## Metabolites of Plasmodium falciparum 3D7-infected human red blood cells at the trophozoite stage

Synchronized Plasmodium falciparum 3D7 parasites were grown in human red blood cells to about 24 hours after invasion. The infected cells were then magnetically purified and exposed to the DMSO vehicle alone for 2.5 hours. Polar metabolites were extracted in methanol and measured by negative-mode LC-MS. The extract holds metabolites from both the parasite and its host erythrocyte.

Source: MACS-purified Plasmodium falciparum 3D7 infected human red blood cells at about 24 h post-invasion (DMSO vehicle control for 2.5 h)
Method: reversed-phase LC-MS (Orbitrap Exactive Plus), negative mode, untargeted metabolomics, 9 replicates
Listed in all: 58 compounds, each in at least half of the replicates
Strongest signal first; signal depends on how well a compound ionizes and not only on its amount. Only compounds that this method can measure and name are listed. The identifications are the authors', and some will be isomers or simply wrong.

Glutamic acid; 2,3-Bisphosphoglyceric acid; Malic acid; dGTP or ATP; Aspartic acid; Isoleucine; N-Carbamoylaspartic acid; Pyroglutamic acid; Glutathione disulfide; Glutathione; 3-Phosphoglyceric acid; UDP-glucose; Cytidine; Glutamine; dGDP or ADP; Fructose 1,6-bisphosphate; CTP; Pro-Asp; 2-Oxoglutaric acid; Hexose; 5-Aminopentanoic acid.
Valine; Methionine; CDP-ethanolamine; Pipecolic acid; 4-Phosphopantothenic acid; Asparagine; Fumaric acid; dTTP; dGMP or AMP; Histidine; Proline; Orotic acid; dATP; Alanine or Sarcosine; Threonine or Homoserine; Serine; Tryptophan; Pro-Glu; dCTP; GABA; NADP+.
Pyridoxine; Dihydroorotic acid; Pro-Glu-Glu; GDP; Pantothenic acid; Thiamine; Pro-Val-Asn-Phe; Xanthosine; Ribose; XMP; N-Acetylornithine; NMN; Pro-Glu-Glu-Lys; Glyceric acid; Argininosuccinic acid; NADPH.

Host red cell metabolism is prominent: 2,3-bisphosphoglyceric acid, which regulates hemoglobin oxygen affinity, ranks second after glutamic acid. Short proline-containing peptides such as Pro-Asp and Pro-Glu are most likely fragments of hemoglobin digested by the parasite. Several nucleotide entries, such as dGTP or ATP, cannot be told apart by mass and are reported as pairs. The nine replicates are technical repeats, apparently three sets of three, rather than nine independent cultures.